# Fumarate reductase Osm1 (NCU02580) in Neurospora crassa

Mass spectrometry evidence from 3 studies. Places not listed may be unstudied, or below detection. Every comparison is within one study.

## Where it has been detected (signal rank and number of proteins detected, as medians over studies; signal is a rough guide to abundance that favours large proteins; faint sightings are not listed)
conidia [#72 of 3600 (1 study)]
mycelium [#100 of 3600 (1 study)]
cultured cells [#290 of 3200 (2 studies, 250 to 330)]